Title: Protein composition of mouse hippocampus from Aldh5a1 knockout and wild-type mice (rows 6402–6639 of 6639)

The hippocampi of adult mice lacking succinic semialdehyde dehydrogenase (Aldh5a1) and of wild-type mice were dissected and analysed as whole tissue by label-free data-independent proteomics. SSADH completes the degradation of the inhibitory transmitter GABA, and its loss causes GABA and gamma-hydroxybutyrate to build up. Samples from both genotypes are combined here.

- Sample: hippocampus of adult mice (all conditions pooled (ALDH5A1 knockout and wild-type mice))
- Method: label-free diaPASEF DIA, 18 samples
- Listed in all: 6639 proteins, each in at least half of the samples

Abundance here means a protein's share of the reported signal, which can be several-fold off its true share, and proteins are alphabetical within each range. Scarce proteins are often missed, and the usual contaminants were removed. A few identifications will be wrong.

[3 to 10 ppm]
- Tyrosine-protein kinase ABL1 (Abl1)
- Uncharacterized aarF domain-containing protein kinase 5 (Adck5)
- Actin filament-associated protein 1-like 2 (Afap1l2)
- Cytosolic carboxypeptidase 6 (Agbl4)
- Dol-P-Man:Man(7)GlcNAc(2)-PP-Dol alpha-1,6-mannosyltransferase (Alg12)
- Dol-P-Man:Man(5)GlcNAc(2)-PP-Dol alpha-1,3-mannosyltransferase (Alg3)
- Nucleic acid dioxygenase ALKBH1 (Alkbh1)
- AP-5 complex subunit zeta-1 (Ap5z1)
- Arf-GAP with Rho-GAP domain, ANK repeat and PH domain-containing protein 1 (Arap1)
- Rho GTPase-activating protein 20 (Arhgap20)
- Rho guanine nucleotide exchange factor 10 (Arhgef10)
- Protein ARK2N (Ark2n)
- LisH domain-containing protein ARMC9 (Armc9)
- Activating transcription factor 7-interacting protein 1 (Atf7ip)
- Phospholipid-transporting ATPase IF (Atp11b)
- UDP-GalNAc:beta-1,3-N-acetylgalactosaminyltransferase 1 (B3galnt1)
- BBSome complex member BBS1 (Bbs1)
- BolA-like protein 3 (Bola3)
- Integrator complex assembly factor BRAT1 (Brat1)
- Bromodomain-containing protein 9 (Brd9)
- B-TFIID TATA-box binding protein associated factor 1 (Btaf1)
- C2 domain-containing protein 2 (C2cd2)
- Calmodulin-binding transcription activator 1 (Camta1)
- Cyclin-T1 (Ccnt1)
- Translation initiation factor eIF2 assembly protein (Cdc123)
- Cyclin-dependent kinase 19 (Cdk19)
- Centrosomal protein of 68 kDa (Cep68)
- Cilia- and flagella-associated protein 20 (Cfap20)
- Cell growth regulator with EF hand domain protein 1 (Cgref1)
- Cholesin (Chlsn)
- Neuronal acetylcholine receptor subunit alpha-4 (Chrna4)
- Collagen alpha-1(VI) chain (Col6a1)
- Collagen, type VI, alpha 3 (Col6a3)
- Histone lysine acetyltransferase CREBBP (Crebbp)
- Carboxy-terminal domain RNA polymerase II polypeptide A small phosphatase 1 (Ctdsp1)
- Pre-mRNA-splicing factor CWC22 homolog (Cwc22)
- Neuferricin (Cyb5d2)
- Cyp4f15 protein (Cyp4f15)
- Cytochrome P450, family 4, subfamily f, polypeptide 37 (Cyp4f37)
- Probable ATP-dependent RNA helicase DDX47 (Ddx47)
- Differentially expressed in FDCP 8 (Def8)
- Desumoylating isopeptidase 1 (Desi1)
- Putative pre-mRNA-splicing factor ATP-dependent RNA helicase DHX32 (Dhx32)
- ATP-dependent RNA helicase DHX8 (Dhx8)
- Segment polarity protein dishevelled homolog DVL-1 (Dvl1)
- Ectonucleoside triphosphate diphosphohydrolase 3 (Entpd3)
- E1A-binding protein p400 (Ep400)
- DNA excision repair protein ERCC-1 (Ercc1)
- Coagulation factor XIII A chain (F13a1)
- Protein FAM131A (Fam131a)
- Protein FAM193A (Fam193a)
- F-box/LRR-repeat protein 4 (Fbxl4)
- Folliculin (Flcn)
- Forkhead box protein O3 (Foxo3)
- Fucose mutarotase (Fuom)
- GA-binding protein alpha chain (Gabpa)
- Neutral alpha-glucosidase C (Ganc)
- Glycerophosphodiester phosphodiesterase domain-containing protein 5 (Gdpd5)
- Gem-associated protein 2 (Gemin2)
- Guanine nucleotide-binding protein-like 3-like protein (Gnl3l)
- Golgi integral membrane protein 4 (Golim4)
- Golgi reassembly-stacking protein 1 (Gorasp1)
- G patch domain-containing protein 11 (Gpatch11)
- G-protein coupled receptor-associated sorting protein 2 (Gprasp2)
- Growth factor receptor-bound protein 10 (Grb10)
- General transcription factor IIE subunit 2 (Gtf2e2)
- Translation factor Guf1, mitochondrial (Guf1)
- HEAT repeat-containing protein 1 (Heatr1)
- Homeobox-containing protein 1 (Hmbox1)
- Ifngr2 protein (Ifngr2)
- Intraflagellar transport protein 27 homolog (Ift27)
- Immunoglobulin superfamily DCC subclass member 4 (Igdcc4)
- Immunoglobulin superfamily member 11 (Igsf11)
- Phosphatidylinositol polyphosphate 5-phosphatase type IV (Inpp5e)
- Integrator complex subunit 8 (Ints8)
- Iron-responsive element-binding protein 2 (Ireb2)
- Integrin beta-1-binding protein 1 (Itgb1bp1)
- Junctional adhesion molecule B (Jam2)
- Josephin-1 (Josd1)
- Histone acetyltransferase KAT7 (Kat7)
- Kelch repeat and BTB domain-containing protein 4 (Kbtbd4)
- Kelch repeat and BTB (POZ) domain containing 7 (Kbtbd7)
- Potassium voltage-gated channel subfamily A member 5 (Kcna5)
- Potassium voltage-gated channel subfamily B member 1 (Kcnb1)
- G protein-activated inward rectifier potassium channel 3 (Kcnj9)
- Calcium-activated potassium channel subunit beta-4 (Kcnmb4)
- Kelch domain-containing protein 2 (Klhdc2)
- LLGL scribble cell polarity complex component 2 (Llgl2)
- DISP complex protein LRCH3 (Lrch3)
- Low-density lipoprotein receptor-related protein 4 (Lrp4)
- Leucine-rich repeat-containing protein 24 (Lrrc24)
- Leucine-rich repeat-containing protein 75A (Lrrc75a)
- Leucine-rich repeat and transmembrane domain-containing protein 2 (Lrtm2)
- Large subunit GTPase 1 homolog (Lsg1)
- Lysosomal-trafficking regulator (Lyst)
- Mitogen-activated protein kinase kinase kinase 20 (Map3k20)
- Mitogen-activated protein kinase kinase kinase 4 (Map3k4)
- Mitogen-activated protein kinase kinase kinase 7 (Map3k7)
- MAP kinase-activated protein kinase 2 (Mapkapk2)
- Germinal-center associated nuclear protein (Mcm3ap)
- Mediator of RNA polymerase II transcription subunit 1 (Med1)
- Mediator of RNA polymerase II transcription subunit 11 (Med11)
- Mediator of RNA polymerase II transcription subunit 21 (Med21)
- Mediator of RNA polymerase II transcription subunit 23 (Med23)
- Multiple epidermal growth factor-like domains protein 9 (Megf9)
- MAP kinase-interacting serine/threonine-protein kinase 1 (Mknk1)
- Multiple myeloma tumor-associated protein 2 homolog (Mmtag2)
- MORC family CW-type zinc finger protein 3 (Morc3)
- DNA mismatch repair protein Msh6 (Msh6)
- Protein MTSS 1 (Mtss1)
- Myosin light chain 4 (Myl4)
- Unconventional myosin-XVI (Myo16)
- Rab effector MyRIP (Myrip)
- Mitotic-spindle organizing protein 1 (Mzt1)
- NEDD4-binding protein 1 (N4bp1)
- Nuclear distribution protein nudE homolog 1 (Nde1)
- Transcriptional repressor NF-X1 (Nfx1)
- NOC2 like nucleolar associated transcriptional repressor (Noc2l)
- Nucleolar protein 8 (Nol8)
- Nitric oxide synthase 3 (Nos3)
- Neurogenic locus notch homolog protein 1 (Notch1)
- Mineralocorticoid receptor (Nr3c2)
- Nuclear respiratory factor 1 (Nrf1)
- Nucleoporin NUP42 (Nup42)
- ORM1-like protein 1 (Ormdl1)
- p21-activated protein kinase-interacting protein 1 (Pak1ip1)
- Partitioning defective 3 homolog (Pard3)
- Protein mono-ADP-ribosyltransferase PARP12 (Parp12)
- Pecanex-like protein 3 (Pcnx3)
- Neuroendocrine convertase 1 (Pcsk1)
- Phosphodiesterase 4D interacting protein (myomegalin) (Pde4dip)
- Peptide deformylase, mitochondrial (Pdf)
- Phosphatidylinositol glycan anchor biosynthesis, class G (Pigg)
- Phosphoinositide-3-kinase-interacting protein 1 (Pik3ip1)
- Polycystin-2 (Pkd2)
- 1-phosphatidylinositol 4,5-bisphosphate phosphodiesterase delta-3 (Plcd3)
- Patatin-like phospholipase domain-containing protein 7 (Pnpla7)
- DNA-directed RNA polymerase II subunit RPB4 (Polr2d)
- DNA-directed RNA polymerases I, II, and III subunit RPABC5 (Polr2l)
- Nuclear envelope pore membrane protein POM 121 (Pom121)
- Peptidylprolyl isomerase domain and WD repeat-containing protein 1 (Ppwd1)
- Proteasome assembly chaperone 4 (Psmg4)
- Tyrosine-protein phosphatase non-receptor type 6 (Ptpn6)
- Receptor-type tyrosine-protein phosphatase O (Ptpro)
- tRNA pseudouridine synthase-like 1 (Pusl1)
- UPF0449 protein C19orf25 homolog (Q9D7E4)
- Transcriptional regulator QRICH1 (Qrich1)
- Ras-related protein Rab-26 (Rab26)
- Ras-related protein Rab-34 (Rab34)
- E3 ubiquitin-protein ligase RBBP6 (Rbbp6)
- RNA-binding protein 12B-B (Rbm12b2)
- CapZ-interacting protein (Rcsd1)
- Proto-oncogene c-Rel (Rel)
- Inactive rhomboid protein 1 (Rhbdf1)
- GTP-binding protein Rit1 (Rit1)
- RING finger protein 150 (Rnf150)
- E3 ubiquitin-protein ligase RNF216 (Rnf216)
- RING finger and transmembrane domain-containing protein 2 (Rnft2)
- RNA polymerase II-associated protein 1 (Rpap1)
- Serine/Arginine-related protein 53 (Rsrc1)
- Reticulon-2 (Rtn2)
- AP-4 complex accessory subunit RUSC1 (Rusc1)
- Protein SAAL1 (Saal1)
- SANT and BTB domain regulator of class switch recombination (Sanbr)
- Histone deacetylase complex subunit SAP130 (Sap130)
- E3 ubiquitin-protein ligase SH3RF3 (Sh3rf3)
- SHC-transforming protein 2 (Shc2)
- E3 ubiquitin-protein ligase SHPRH (Shprh)
- SLAIN motif-containing protein 1 (Slain1)
- Na(+)/dicarboxylate cotransporter 3 (Slc13a3)
- Monocarboxylate transporter 2 (Slc16a7)
- Vesicular acetylcholine transporter (Slc18a3)
- Acetyl-coenzyme A transporter 1 (Slc33a1)
- Cationic amino acid transporter 2 (Slc7a2)
- Y+L amino acid transporter 2 (Slc7a6)
- Structural maintenance of chromosomes protein 6 (Smc6)
- Spermatogenesis-associated serine-rich protein 2 (Spats2)
- Msx2-interacting protein (Spen)
- Storkhead-box protein 2 (Stox2)
- Syntaxin-3 (Stx3)
- AP-4 complex accessory subunit Tepsin (Tepsin)
- Tyrosine 3-monooxygenase (Th)
- THAP domain-containing protein 11 (Thap11)
- Bax inhibitor 1 (Tmbim6)
- Transmembrane 217, retrotransposed (Tmem271rt)
- Meckelin (Tmem67)
- Trinucleotide repeat-containing gene 6B protein (Tnrc6b)
- TOX high mobility group box family member 2 (Tox2)
- Taperin (Tprn)
- Tripartite motif-containing protein 67 (Trim67)
- tRNA methyltransferase 10 homolog C (Trmt10c)
- Pseudouridylate synthase TRUB1 (Trub1)
- TELO2-interacting protein 1 homolog (Tti1)
- Ubiquitin carboxyl-terminal hydrolase 13 (Usp13)
- Ubiquitin carboxyl-terminal hydrolase 33 (Usp33)
- USP6 N-terminal-like protein (Usp6nl)
- U3 small nucleolar RNA-associated protein 4 homolog (Utp4)
- Vacuolar ATPase assembly protein VMA12 (Vma12)
- V-set and transmembrane domain-containing protein 2A (Vstm2a)
- Wings apart-like protein homolog (Wapl)
- WD repeat-containing protein 43 (Wdr43)
- XK-related protein 7 (Xkr7)
- Transcriptional coactivator YAP1 (Yap1)
- YEATS domain-containing protein 4 (Yeats4)
- Protein YIPF3 (Yipf3)
- Zinc finger CCCH-type containing 12B (Zc3h12b)
- Palmitoyltransferase ZDHHC2 (Zdhhc2)
- AN1-type zinc finger protein 2B (Zfand2b)
- Zinc finger CCCH-type with G patch domain-containing protein (Zgpat)
- Zinc finger protein 280C (Znf280c)
- Zinc finger protein 787 (Znf787)
- Zinc finger protein 830 (Znf830)
- U2 small nuclear ribonucleoprotein auxiliary factor 35 kDa subunit-related protein 2 (Zrsr2/Zrsr2-ps1)

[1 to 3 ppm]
- A kinase anchor protein 11 (Akap11)
- AP-4 complex subunit beta-1 (Ap4b1)
- BTB/POZ domain-containing protein 1 (Btbd1)
- CDK5 and ABL1 enzyme substrate 2 (Cables2)
- Centrin-3 (Cetn3)
- Dynein axonemal assembly factor 5 (Dnaaf5)
- Cytoplasmic dynein 2 light intermediate chain 1 (Dync2li1)
- Guanylate-binding protein 6 (Gbp6)
- HEAT repeat-containing protein 5A (Heatr5a)
- Integrator complex subunit 14 (Ints14)
- Interleukin-1 receptor-associated kinase 1 (Irak1)
- Potassium voltage-gated channel subfamily A member 3 (Kcna3)
- Leucine-rich repeat-containing protein 61 (Lrrc61)
- Nuclear receptor coactivator 2 (Ncoa2)
- Nucleolar protein 4-like (Nol4l)
- 5'-3' exonuclease PLD4 (Pld4)
- Pleckstrin homology domain-containing family F member 1 (Plekhf1)
- Solute carrier family 35 member F3 (Slc35f3)
- Sorting nexin-10 (Snx10)
- TBC1 domain family member 12 (Tbc1d12)
- T-cell activation inhibitor, mitochondrial (TCAIM)
- Trinucleotide repeat-containing gene 6C protein (Tnrc6c)
- Putative E3 ubiquitin-protein ligase UNKL (Unkl)
- Protein virilizer homolog (Virma)
- Zinc finger protein 800 (Znf800)